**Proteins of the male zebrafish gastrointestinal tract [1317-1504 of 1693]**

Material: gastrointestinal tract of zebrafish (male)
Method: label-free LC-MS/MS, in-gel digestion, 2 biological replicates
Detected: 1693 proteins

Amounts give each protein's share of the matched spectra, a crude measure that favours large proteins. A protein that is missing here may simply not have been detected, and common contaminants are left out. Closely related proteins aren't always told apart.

opa3 – Optic atrophy 3 protein homolog — 160 ppm
xylb – Xylulose kinase — 160 ppm
chmp7 – Charged multivesicular body protein 7 — 160 ppm
hadhb – Trifunctional enzyme subunit beta, mitochondrial — 160 ppm
rps10 – Ribosomal protein S10 — 160 ppm
tnfaip8l1 – Tumor necrosis factor alpha-induced protein 8-like protein 1 — 160 ppm
h2az2a – Histone H2A.V — 160 ppm
dock1 – Dedicator of cytokinesis protein 1 isoform X1 — 160 ppm
upb1 – Beta-ureidopropionase — 160 ppm
nom1 – Nucleolar MIF4G domain-containing protein 1 — 160 ppm
ankmy2a – Ankyrin repeat and MYND domain-containing protein 2 — 160 ppm
lipf – Lipase — 160 ppm
rpl30 – Large ribosomal subunit protein eL30 — 160 ppm
npl – N-acetylneuraminate lyase — 160 ppm
LOC137490039 – Interferon-induced very large GTPase 1 — 160 ppm
si:dkey-261m9.12 – Histone H1 — 160 ppm
acsl1a – Long-chain-fatty-acid--CoA ligase 1a isoform X1 — 160 ppm
ywhaz – 14-3-3 protein zeta/delta — 160 ppm
parp3 – Poly [ADP-ribose] polymerase — 160 ppm
akr7a3 – Aflatoxin B1 aldehyde reductase member 3 — 160 ppm
vwa5a – Zgc:92481 — 160 ppm
rrp1 – Ribosomal RNA processing protein 1 homolog A — 160 ppm
utp20 – Small subunit processome component 20 homolog — 160 ppm
ganabb – Neutral alpha-glucosidase AB — 160 ppm
syne1b – Nesprin-1 — 160 ppm
dmgdh – Dimethylglycine dehydrogenase, mitochondrial — 160 ppm
birc6 – Dual E2 ubiquitin-conjugating enzyme/E3 ubiquitin-protein ligase BIRC6 isoform X1 — 160 ppm
rcc2 – Protein RCC2 homolog — 160 ppm
tspan14 – Tetraspanin-14 isoform X1 — 160 ppm
uap1 – UDP-N-acetylhexosamine pyrophosphorylase — 160 ppm
zmpste24 – CAAX prenyl protease — 160 ppm
mcu – Calcium uniporter protein, mitochondrial — 160 ppm
mpdu1b – Mannose-P-dolichol utilization defect 1 protein homolog — 160 ppm
pccb – Propionyl-CoA carboxylase beta chain, mitochondrial — 160 ppm
thoc5 – THO complex subunit 5 homolog — 160 ppm
chkb – Ethanolamine kinase — 160 ppm
tnfaip8l3 – Tumor necrosis factor alpha-induced protein 8-like protein 3 — 160 ppm
cdc37 – Hsp90 co-chaperone Cdc37 — 160 ppm
psmb13a – Proteasome subunit beta — 160 ppm
capn2b – calpain-2 — 160 ppm
hsd17b8 – (3R)-3-hydroxyacyl-CoA dehydrogenase — 160 ppm
xpo6 – Exportin-6 — 160 ppm
dlst – Dihydrolipoyllysine-residue succinyltransferase component of 2-oxoglutarate dehydrogenase complex, mitochondrial — 160 ppm
cd81b – Tetraspanin — 160 ppm
pmpcb – Mitochondrial-processing peptidase subunit beta — 160 ppm
s100a10b – Protein S100 — 160 ppm
capn1 – Calpain-1 catalytic subunit — 160 ppm
tmprss2 – Transmembrane protease serine 2 — 160 ppm
psmb3 – Proteasome subunit beta — 160 ppm
gtf2b – Transcription initiation factor IIB — 160 ppm
atp5pd – ATP synthase subunit d, mitochondrial — 160 ppm
dgat1a – O-acyltransferase — 160 ppm
heatr3 – HEAT repeat-containing 3 — 160 ppm
cops3 – COP9 signalosome complex subunit 3 — 160 ppm
cops4 – COP9 signalosome complex subunit 4 — 160 ppm
xrn2 – 5'-3' exoribonuclease — 160 ppm
chchd4 – Mitochondrial intermembrane space import and assembly protein 40 — 160 ppm
dtd2 – D-aminoacyl-tRNA deacylase 2 — 160 ppm
timm8b – Mitochondrial import inner membrane translocase subunit — 160 ppm
ogt.1 – UDP-N-acetylglucosamine--peptide N-acetylglucosaminyltransferase 110 kDa subunit — 160 ppm
rragcb – Ras-related GTP-binding protein — 160 ppm
ugt5a1 – UDP-glucuronosyltransferase — 160 ppm
ago2 – Protein argonaute-2 — 160 ppm
tep1 – Telomerase protein component 1 — 160 ppm
LOC110437703 – CUB and zona pellucida-like domain-containing protein 1 isoform X1 — 160 ppm
atrn – Attractin — 160 ppm
muc5.2 – Uncharacterized protein muc5.2 — 160 ppm
wdr3 – WD repeat-containing protein 3 isoform X1 — 160 ppm
ppcdc – Phosphopantothenoylcysteine decarboxylase isoform X1 — 160 ppm
agpat3 – 1-acyl-sn-glycerol-3-phosphate acyltransferase gamma isoform X1 — 160 ppm
urb2 – Unhealthy ribosome biogenesis protein 2 homolog — 160 ppm
slc25a22a – Mitochondrial glutamate carrier 1 — 160 ppm
snrpd2 – Small nuclear ribonucleoprotein Sm D2 — 160 ppm
kdm1a – Lysine-specific histone demethylase 1A — 160 ppm
snx15 – Sorting nexin-15 — 160 ppm
tmem214 – Transmembrane protein 214 — 160 ppm
snrpa1 – Small nuclear ribonucleoprotein polypeptide A' — 160 ppm
fbxo44.1 – F-box only protein 44 — 160 ppm
ogfr2 – Si:busm1-6a2.1 — 160 ppm
map2k2a – Dual specificity mitogen-activated protein kinase kinase 2 — 160 ppm
cul3a – Cullin-3A — 160 ppm
cox7a2a – Cytochrome c oxidase subunit 7A2, mitochondrial — 160 ppm
si:ch73-390b10.2 – Golgi pH regulator — 160 ppm
khk – Ketohexokinase isoform X1 — 150 ppm, detected in 1 of 2
cyp46a1.5 – Cholesterol 24-hydroxylase — 150 ppm, detected in 1 of 2
rpl18 – Ribosomal protein L18 — 150 ppm, detected in 1 of 2
exoc4 – Exocyst complex component Sec8 — 150 ppm, detected in 1 of 2
cnot9 – CCR4-NOT transcription complex subunit 9 — 150 ppm, detected in 1 of 2
si:dkey-30j10.5 – Si:dkey-30j10.5 — 150 ppm, detected in 1 of 2
flnba – Filamin-B isoform X1 — 150 ppm, detected in 1 of 2
mapre1b – Microtubule-associated protein RP/EB family member 1 — 150 ppm, detected in 1 of 2
elmo1 – Engulfment and cell motility protein 1 isoform X1 — 150 ppm, detected in 1 of 2
slc44a4 – Choline transporter-like protein 4 — 150 ppm, detected in 1 of 2
slc47a3 – Multidrug and toxin extrusion protein — 130 ppm, detected in 1 of 2
si:ch211-103n10.5 – Histone H1/H5 family protein — 130 ppm, detected in 1 of 2
ugt1ab – glucuronosyltransferase — 130 ppm, detected in 1 of 2
frrs1a – Ferric-chelate reductase 1 — 130 ppm, detected in 1 of 2
agpat9l – Glycerol-3-phosphate acyltransferase 3-like — 130 ppm, detected in 1 of 2
ppp4r1l – Serine/threonine-protein phosphatase 4 regulatory subunit 1 — 130 ppm, detected in 1 of 2
afp4 – Antifreeze protein type IV — 130 ppm, detected in 1 of 2
amt – Aminomethyltransferase — 130 ppm, detected in 1 of 2
epdr1 – Mammalian ependymin-related protein 1 — 130 ppm, detected in 1 of 2
dcaf1 – DDB1- and CUL4-associated factor 1 — 130 ppm
slc25a40 – Mitochondrial glutathione transporter SLC25A40 — 130 ppm
rpl35a – Large ribosomal subunit protein eL33 — 130 ppm
timm8a – Mitochondrial import inner membrane translocase subunit Tim8 A — 130 ppm
diaph1 – Protein diaphanous homolog 1 isoform X1 — 130 ppm
rpn2 – Dolichyl-diphosphooligosaccharide--protein glycosyltransferase subunit 2 isoform X1 — 130 ppm
tap2t – Antigen peptide transporter 2 — 130 ppm
xpo5 – Exportin-5 — 130 ppm
wu:fb24e01 – Proline dehydrogenase — 130 ppm
rab5ab – RAB5A, member RAS oncogene family, b isoform X1 — 130 ppm
lpcat3 – Lysophospholipid acyltransferase 5 isoform X1 — 130 ppm
stx12 – Syntaxin-12 isoform X1 — 130 ppm
gja12.1 – Gap junction protein, alpha 12.1 isoform X1 — 130 ppm
LOC568664 – Uncharacterized protein isoform X1 — 130 ppm
cfi – Complement factor I — 130 ppm
tha1 – Threonine aldolase 1 — 130 ppm
cpt1ab – carnitine O-palmitoyltransferase — 130 ppm
inpp5d – phosphatidylinositol-3,4,5-trisphosphate 5-phosphatase — 130 ppm
ugp2a – UTP--glucose-1-phosphate uridylyltransferase — 130 ppm
ints1 – Integrator complex subunit 1 — 130 ppm
xpnpep1 – Xaa-Pro aminopeptidase 1 — 130 ppm
aars1 – Alanine--tRNA ligase — 130 ppm
cd63 – Tetraspanin — 130 ppm
eci1 – Enoyl-CoA delta isomerase 1, mitochondrial — 130 ppm
si:ch73-234b20.5 – Si:ch73-234b20.5 — 130 ppm
si:dkey-85k7.12 – Interferon-induced very large GTPase 1 — 130 ppm
slco1d1 – Solute carrier organic anion transporter family member — 130 ppm
prcp – Lysosomal Pro-X carboxypeptidase — 130 ppm
mcm4 – DNA replication licensing factor MCM4 — 130 ppm
rab3gap2 – Rab3 GTPase-activating protein non-catalytic subunit isoform X1 — 130 ppm
vav2 – Guanine nucleotide exchange factor VAV2 isoform X1 — 130 ppm
rhoaa – Rho-related GTP-binding protein RhoA-A — 130 ppm
cog1 – Conserved oligomeric Golgi complex subunit 1 isoform X1 — 130 ppm
zgc:153659 – Uncharacterized protein — 130 ppm
cpm – Carboxypeptidase M precursor — 130 ppm
ube2c – Ubiquitin-conjugating enzyme E2 C isoform X1 — 130 ppm
qsox2 – Sulfhydryl oxidase — 130 ppm
perp – p53 apoptosis effector related to PMP-22 — 130 ppm
c4 – Complement C4-B isoform X1 — 130 ppm
sypl2a – Synaptophysin-like 2a — 130 ppm
acss2 – Propionate--CoA ligase — 130 ppm
fam241a – Family with sequence similarity 241 member A — 130 ppm
psme4a – Proteasome activator complex subunit 4A — 130 ppm
prelp – Proline/arginine-rich end leucine-rich repeat protein — 130 ppm
slc43a3b – Solute carrier family 43 member 3b isoform X1 — 130 ppm
dtymk – Thymidylate kinase — 130 ppm
comta – Catechol O-methyltransferase A — 130 ppm
slc27a2b – long-chain-fatty-acid--CoA ligase — 130 ppm
rpl32 – 60S ribosomal protein L32 — 130 ppm
rrm1 – Ribonucleoside-diphosphate reductase large subunit — 130 ppm
cyb5r2 – NADH-cytochrome b5 reductase 2 — 130 ppm
atox1 – Copper transport protein ATOX1 — 130 ppm
fcho2 – F-BAR domain only protein 2 — 130 ppm
cars1 – Cysteine--tRNA ligase, cytoplasmic — 130 ppm
nup98 – Nuclear pore complex protein Nup98-Nup96 — 130 ppm
vkorc1 – vitamin-K-epoxide reductase (warfarin-sensitive) — 130 ppm
tbrg4 – FAST kinase domain-containing protein 4 — 130 ppm
dhx15 – ATP-dependent RNA helicase DHX15 — 130 ppm
mon1bb – Vacuolar fusion protein MON1 homolog — 130 ppm
kctd12.2 – Potassium channel tetramerisation domain-containing 12.2 — 130 ppm
prmt3 – Protein arginine N-methyltransferase 3 — 130 ppm
stat1b – Signal transducer and activator of transcription — 130 ppm
cbsa – Cystathionine beta-synthase — 130 ppm
cmpk – UMP-CMP kinase — 130 ppm
prkar1aa – cAMP-dependent protein kinase type I-alpha regulatory subunit — 130 ppm
st14a – Suppressor of tumorigenicity 14 protein homolog — 130 ppm
ephx2 – Bifunctional epoxide hydrolase 2 — 130 ppm
isoc2 – Isochorismatase domain-containing protein 2 — 130 ppm
tram1 – Translocating chain-associated membrane protein — 130 ppm
hgd – Homogentisate 1,2-dioxygenase — 130 ppm
gnaia – Adenylate cyclase-inhibiting G alpha protein — 130 ppm
dlat – Acetyltransferase component of pyruvate dehydrogenase complex — 130 ppm
LOC559196 – Uncharacterized protein isoform X1 — 130 ppm
ubl5 – Ubiquitin-like protein 5 — 130 ppm
hnrnpa1b – Heterogeneous nuclear ribonucleoprotein A1 — 130 ppm
cul1a – Cullin-1a isoform X1 — 130 ppm
dye – Nuclear pore complex protein Nup93 — 130 ppm
uba2 – SUMO-activating enzyme subunit 2 — 130 ppm
foxk1 – Forkhead box K1 — 130 ppm
ptk2bb – non-specific protein-tyrosine kinase — 130 ppm
eif2b3 – Translation initiation factor eIF2B subunit gamma — 130 ppm
ptges2 – Prostaglandin E synthase 2 — 130 ppm
entpd8 – Ectonucleoside triphosphate diphosphohydrolase 8 isoform X1 — 130 ppm
zgc:77262 – RNA-binding protein 14 — 130 ppm
ppme1 – Protein phosphatase methylesterase 1 — 130 ppm
usp14 – Ubiquitin carboxyl-terminal hydrolase — 130 ppm